# GBF1 (Golgi-specific brefeldin A-resistance guanine nucleotide exchange factor 1) in Homo sapiens [Q92538] (entries 1 to 233 of 934)

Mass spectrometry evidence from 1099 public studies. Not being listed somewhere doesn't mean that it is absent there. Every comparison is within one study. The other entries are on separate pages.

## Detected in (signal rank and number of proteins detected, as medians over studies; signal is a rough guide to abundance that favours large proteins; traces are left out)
- soleus muscle | #180 of 5800 (1 study)
- ovarian clear cell carcinoma cells | #230 of 6100 (1 study)
- SNU-423 cells | #240 of 6600 (1 study)
- NCI-H929 cells | #270 of 8500 (1 study)
- MRC-5 cells (Homo sapiens with Simian adenovirus Y25 with Severe acute respiratory syndrome coronavirus 2) | #270 of 5900 (1 study)
- SNU-C5 cells (Homo sapiens with Escherichia coli) | #460 of 9100 (1 study)
- osteoblasts | #410 of 7100 (1 study)
- JJN-3 cells | #460 of 8400 (1 study)
- 1BR3-hTERT cells | #430 of 7400 (1 study)
- SNU-C5 cells | #480 of 8000 (1 study)
- D283 Med cells | #540 of 9600 (1 study)
- cultured breast cell line | #470 of 6900 (1 study)
- Hep3B2.1-7 cells | #460 of 6600 (1 study)
- LM2 cells | #520 of 7400 (1 study)
- fibroblasts (Homo sapiens with Murine respirovirus) | #520 of 7300 (1 study)
- pleura | #460 of 5500 (1 study)
- hepatic progenitor cells | #380 of 3400 (1 study)
- MCF7 and T47D cells | #580 of 7400 (1 study)
- giant cell tumor of bone cells | #590 of 7000 (1 study)
- Huh7 cells (Homo sapiens with MERS coronavirus) | #600 of 6900 (1 study)
- kidney tubular epithelial cells | #700 of 9200 (1 study)
- A549 cells (Homo sapiens with Simian adenovirus Y25 with Severe acute respiratory syndrome coronavirus 2) | #580 of 6400 (1 study)
- MDA-MB-231-LM2 cells | #550 of 5600 (1 study)
- A549-hACE2 cells (Homo sapiens with Severe acute respiratory syndrome coronavirus 2) | #610 of 6700 (1 study)
- A549-hACE2 cells | #610 of 6700 (1 study)
- lymphoblastoid cells | #470 of 3600 (2 studies, 300 to 650)
- hTERT RPE-1 cells | #670 of 7100 (3 studies, 200 to 1000)
- mesangial cells | #660 of 6800 (1 study)
- hepatocyte-like cells | #460 of 3300 (1 study)
- cervical squamous cell carcinoma cells | #640 of 6300 (1 study)
- osteosarcoma cells | #670 of 7100 (1 study)
- Hs68 cells | #280 of 1200 (1 study)
- anterior lens capsule | #600 of 5500 (1 study)
- NALM-6 cells | #740 of 8100 (1 study)
- iPSC-derived retinal pigment epithelium | #750 of 7600 (1 study)
- renal proximal tubular epithelial cells (Homo sapiens with BK polyomavirus) | #750 of 7500 (1 study)
- MRC-5 cells | #600 of 4700 (2 studies, 280 to 920)
- lentoid bodies | #830 of 8700 (1 study)
- iPSC-derived neural cells | #810 of 8300 (1 study)
- meibomian gland carcinoma cells | #550 of 3800 (1 study)
- SaOS-2 cells | #750 of 7000 (1 study)
- RC-K8 cells | #790 of 7800 (1 study)
- DKFZ-BT66 cells | #680 of 5700 (1 study)
- iPSC-derived astrocytes (Homo sapiens with JC polyomavirus) | #800 of 7600 (1 study)
- OCI-Ly1 cells | #820 of 7900 (1 study)
- THP-1 macrophages (Homo sapiens with Vaccinia virus) | #790 of 7200 (1 study)
- 1321N1 cells | #970 of 11000 (1 study)
- MEL202 R625G-DEG cells | #830 of 7900 (1 study)
- hepatic stellate cells | #750 of 6400 (1 study)
- Panc 10.05 cells | #700 of 5500 (1 study)
- renal proximal tubular epithelial cells | #830 of 7500 (1 study)
- OPM-2 cells | #870 of 8100 (1 study)
- liver sinusoidal endothelial cells | #800 of 6800 (1 study)
- NCI-H1568 cells | #840 of 7200 (1 study)
- placenta barrier model | #830 of 7000 (1 study)
- Huh7 cells (Homo sapiens with SARS coronavirus) | #800 of 6500 (1 study)
- LP-1 cells | #900 of 8100 (1 study)
- OVCAR-8 cells | #780 of 6000 (3 studies, 490 to 1400)
- HFFF2 cells | #830 of 6700 (1 study)
- bone marrow mesenchymal stem cells | #770 of 5500 (2 studies, 340 to 1200)
- BJ-5ta cells | #840 of 6400 (1 study)
- SCaBER cells | #770 of 5400 (1 study)
- SK-MEL-28 cells | #1100 of 11000 (1 study)
- testis | #660 of 3900 (2 studies, 510 to 800)
- HFFF-TERT fibroblasts | #880 of 6900 (2 studies, 870 to 890)
- intestinal organoid monolayers (Homo sapiens with microbial community) | #840 of 6300 (1 study)
- A549 cells (Homo sapiens with Influenza B virus) | #780 of 5300 (1 study)
- midbrain organoids | #850 of 6300 (1 study)
- HFFF-TERT fibroblasts (Homo sapiens with Vaccinia virus) | #900 of 6900 (2 studies, 870 to 920)
- A549 cells (Homo sapiens with Human adenovirus C serotype 5) | #810 of 5600 (1 study)
- cancer-associated fibroblasts | #900 of 6700 (2 studies, 320 to 1500)
- cultured cancer cells | #1000 of 8300 (1 study)
- prostate tumor orthograft (Homo sapiens with Mus musculus) | #600 of 3000 (1 study)
- iPSC-derived neuronal cells | #980 of 7600 (1 study)
- SW1710 cells | #560 of 2500 (1 study)
- Purkinje cells | #650 of 3400 (1 study)
- LS180 cells | #1200 of 11000 (1 study)
- HFFF-TERT fibroblasts (Homo sapiens with human cytomegalovirus) | #860 of 5800 (1 study)
- TEX cells | #930 of 6800 (1 study)
- pericytes | #920 of 6500 (1 study)
- mammary xenograft tumor (Homo sapiens with Mus musculus) | #1000 of 8100 (1 study)
- UM-UC-3 cells | #750 of 4100 (2 studies, 490 to 1000)
- SK-BR-3 cells | #890 of 5600 (1 study)
- organotypic epidermis | #990 of 6700 (1 study)
- HFFF-TERT fibroblasts (Homo sapiens with Human betaherpesvirus 5) | #1000 of 7000 (2 studies, 860 to 1200)
- HCCLM3 cells | #930 of 5800 (1 study)
- K029A cells | #990 of 6600 (1 study)
- pancreatic stellate cells | #810 of 4200 (1 study)
- SW1990 cells | #1000 of 7000 (1 study)
- iPSC-derived endothelial cells | #1000 of 6700 (1 study)
- synovial membrane | #1100 of 7000 (1 study)
- KM12L4a cells | #960 of 5600 (1 study)
- bone marrow stromal stem cells | #770 of 3700 (1 study)
- A673 cells | #990 of 5900 (2 studies, 960 to 1000)
- pericytes (Homo sapiens with Human immunodeficiency virus 1 with Severe acute respiratory syndrome coronavirus 2) | #1000 of 6500 (1 study)
- T2 cells | #890 of 4700 (1 study)
- right atrial appendage | #830 of 3900 (1 study)
- retinal pigment epithelium | #1100 of 7100 (1 study)
- RD cells | #1200 of 7700 (2 studies, 1000 to 1300)
- HPAC cells | #1000 of 6100 (1 study)
- BT-20 cells | #1200 of 8100 (1 study)
- HFFF2 cells (Homo sapiens with Human betaherpesvirus 5) | #1100 of 6800 (1 study)
- bronchial epithelial cells (Homo sapiens with Severe acute respiratory syndrome-related coronavirus) | #980 of 5400 (1 study)
- LS1034 cells | #1200 of 7900 (1 study)
- A-498 cells | #980 of 5300 (2 studies, 620 to 1300)
- MO3.13 cells | #660 of 2400 (2 studies, 650 to 680)
- RERF-LC-KJ cells | #770 of 3300 (1 study)
- pericytes (Homo sapiens with Severe acute respiratory syndrome coronavirus 2) | #1100 of 6500 (1 study)
- NCH82 cells | #690 of 2600 (1 study)
- PSN1 cells | #1300 of 8900 (1 study)
- articular chondrocytes | #1200 of 7200 (1 study)
- iPSC-derived cardiac cells | #1100 of 6800 (1 study)
- urothelial tumoroids | #860 of 3800 (1 study)
- fibroblasts (Homo sapiens with human cytomegalovirus) | #1100 of 6600 (1 study)
- ARPE-19 cells | #1100 of 6600 (2 studies, 360 to 1900)
- C-28/I2 cells | #870 of 3800 (1 study)
- 293T cells (Homo sapiens with Severe acute respiratory syndrome coronavirus 2) | #1200 of 7600 (1 study)
- HFF-1 cells (Homo sapiens with Human betaherpesvirus 5) | #1000 of 5100 (1 study)
- synovial fibroblasts | #1100 of 6000 (1 study)
- endothelial cells | #930 of 4300 (1 study)
- U1 cells (Homo sapiens with Human immunodeficiency virus 1) | #1100 of 6400 (1 study)
- LNCaP AI cells | #1200 of 6700 (1 study)
- TIG-3 cells | #1200 of 6700 (1 study)
- hCMEC/D3 cells | #1100 of 5500 (2 studies, 840 to 1300)
- bronchial epithelial cells (Homo sapiens with Severe acute respiratory syndrome coronavirus 2) | #1100 of 5400 (1 study)
- CHME3 cells | #890 of 3800 (1 study)
- HBLAK cells | #710 of 2400 (1 study)
- Tig120 fibroblasts | #850 of 3500 (1 study)
- cancer cell lines | #1200 of 6900 (2 studies, 550 to 1900)
- EA.hy926 cells | #1300 of 7900 (2 studies)
- SKM-1 cells | #1100 of 6000 (1 study)
- iPSC-derived myoblasts | #1100 of 5700 (1 study)
- SD-1 cells | #1100 of 5700 (1 study)
- RT-112 cells | #740 of 2600 (1 study)
- BJ fibroblasts | #730 of 2500 (1 study)
- KBM-7 cells | #1300 of 7500 (1 study)
- low-grade serous ovarian cancer cells | #860 of 3400 (1 study)
- Hs 578T cells | #1100 of 5600 (2 studies, 930 to 1300)
- PNT1A cells | #1100 of 5300 (1 study)
- sperm | #1000 of 4500 (4 studies, 600 to 3000)
- pancreatic neuroendocrine neoplasm | #1300 of 7000 (1 study)
- TT cells | #1400 of 8100 (1 study)
- ML-2 cells | #1200 of 5800 (1 study)
- fibroblasts (Homo sapiens with Human betaherpesvirus 5) | #1300 of 6900 (1 study)
- urothelial tumor cells | #940 of 3700 (1 study)
- VM-Cub-1 cells | #750 of 2400 (1 study)
- A549-ACE2 cells | #1200 of 5700 (3 studies, 640 to 1900)
- GSC456 glioblastoma stem cells | #1300 of 7000 (1 study)
- HUVEC | #1300 of 6500 (5 studies, 810 to 2400)
- HEL cells | #1100 of 5500 (1 study)
- induced hepatocytes | #1200 of 5900 (1 study)
- bone marrow mesenchymal progenitor cells | #920 of 3500 (1 study)
- fibroblasts | #1200 of 5700 (6 studies, 560 to 1700)
- A549-ACE2 cells (Homo sapiens with Severe acute respiratory syndrome coronavirus 2) | #1200 of 5700 (3 studies, 670 to 2100)
- GAMG cells | #1300 of 7000 (2 studies, 960 to 1700)
- UPMM2 cells | #870 of 3000 (1 study)
- urothelial cells | #1400 of 7500 (1 study)
- kidney cortex | #1300 of 6200 (1 study)
- podocytes | #820 of 2700 (2 studies, 650 to 1000)
- glioma stem cells | #1300 of 7000 (3 studies, 1200 to 3300)
- dermal lymphatic endothelial cells | #1100 of 4600 (1 study)
- Caco-2 cells | #1100 of 4900 (6 studies, 760 to 1700)
- MM6 cells | #1200 of 5900 (1 study)
- bone marrow plasma cells | #1100 of 4900 (2 studies, 630 to 1600)
- BT-549 cells | #1200 of 5900 (4 studies, 560 to 2100)
- urothelial cells (Homo sapiens with BK polyomavirus) | #1400 of 7500 (1 study)
- DU145 cells | #1300 of 6200 (2 studies, 890 to 1700)
- foreskin fibroblasts | #1200 of 5100 (2 studies, 730 to 1600)
- HLE-B3 cells | #1100 of 4600 (1 study)
- iPSC-derived cardioids | #1100 of 4600 (1 study)
- Mono-Mac-6 cells | #1300 of 6000 (1 study)
- VCaP cells | #1300 of 6300 (2 studies)
- proximal tubular epithelial cells | #1300 of 6400 (1 study)
- prostate cancer organoids | #1400 of 7100 (1 study)
- embryonic stem cells | #1400 of 7200 (5 studies, 840 to 3900)
- monocytes (Homo sapiens with Zika virus) | #900 of 2800 (1 study)
- NB1 cells | #1600 of 8300 (2 studies, 850 to 2300)
- UPMM3 cells | #970 of 3200 (1 study)
- dermal microvascular endothelial cells | #1400 of 6700 (2 studies, 830 to 2000)
- olfactory neuroepithelial cells | #930 of 2900 (1 study)
- Ewing sarcoma xenograft tumors (Homo sapiens with Mus musculus) | #1300 of 5600 (1 study)
- N/TERT keratinocytes | #1200 of 4700 (1 study)
- GP2d cells | #1400 of 6200 (1 study)
- HCT116 cells | #1300 of 5400 (31 studies, middle half 970 to 1600)
- A549 cells (Homo sapiens with Influenza A virus) | #1500 of 7100 (4 studies, 820 to 2900)
- AsPC-1 cells | #1300 of 5300 (2 studies, 1000 to 1500)
- HL-60 cells | #1300 of 5500 (4 studies, 800 to 2500)
- ABC-1 cells | #1000 of 3300 (1 study)
- Caco-2 cells (Homo sapiens with Severe acute respiratory syndrome coronavirus 2) | #1200 of 5100 (4 studies, 800 to 1700)
- SUM159PT cells | #1300 of 5600 (5 studies, 590 to 2400)
- OKF6/TERT1 cells | #1100 of 4100 (1 study)
- RS4;11 cells | #1400 of 5800 (1 study)
- OECM-1 cells | #1400 of 6700 (1 study)
- U-87 MG cells | #1300 of 5200 (4 studies, 970 to 2700)
- COR-L24 cells | #1600 of 8500 (1 study)
- SCC61 cells | #1000 of 3300 (1 study)
- mesenchymal stem cells | #1200 of 4800 (4 studies, 860 to 1800)
- intestinal epithelial cell monolayers | #1300 of 5500 (1 study)
- Caki-1 cells | #1000 of 3400 (1 study)
- SCC13 cells | #1200 of 4400 (1 study)
- esophagus | #1400 of 5900 (2 studies, 950 to 1800)
- H4 cells | #1300 of 5100 (1 study)
- enteroids | #1500 of 6300 (1 study)
- CA1 region of hippocampus | #1300 of 5300 (1 study)
- HaCaT cells | #1700 of 8400 (3 studies, 1200 to 2400)
- T47D cells | #1200 of 4300 (8 studies, middle half 940 to 1600)
- skeletal muscle fibers | #980 of 2800 (2 studies, 800 to 1200)
- skeletal muscle myotubes | #1100 of 3400 (2 studies, 450 to 1700)
- SUIT-2.028 cells | #780 of 1700 (1 study)
- A549 cells | #1500 of 6300 (26 studies, middle half 1100 to 2100)
- U937 cells | #1400 of 5400 (6 studies, 790 to 2500)
- bladder cancer cell lines | #1300 of 4900 (1 study)
- LN-229 cells | #610 of 1100 (1 study)
- OCI-AML5 cells | #1400 of 5900 (1 study)
- stem cell-derived cardiomyocyte aggregates | #1200 of 4000 (1 study)
- embryoid bodies | #1600 of 7200 (1 study)
- WPMY-1 cells | #1000 of 3100 (1 study)
- pluripotent stem cells | #1400 of 5600 (1 study)
- U2OS cells | #1400 of 5200 (18 studies, middle half 850 to 1800)
- HMy2.C1R cells | #1700 of 7700 (1 study)
- hESC-derived organoids | #1600 of 7200 (1 study)
- trophoblast stem cells | #1400 of 5200 (2 studies, 630 to 2100)
- KG-1a cells | #1500 of 6000 (1 study)
- HBEC3-KT cells | #1300 of 4600 (1 study)
- SIG-M5 cells | #1500 of 5800 (1 study)
- SET-2 cells | #1500 of 5900 (1 study)
- cultured adipocytes | #1500 of 6000 (1 study)
- Huh7 cells (Homo sapiens with Severe acute respiratory syndrome coronavirus 2) | #1500 of 5900 (2 studies, 1000 to 2000)
- dermal fibroblasts | #1500 of 5700 (9 studies, middle half 1200 to 1700)
- AC16 cells | #1600 of 6500 (2 studies, 1500 to 1600)
- A1847 cells | #1300 of 4400 (1 study)
- glioblastoma stem cells | #1100 of 3400 (1 study)
- PL-21 cells | #1500 of 5700 (1 study)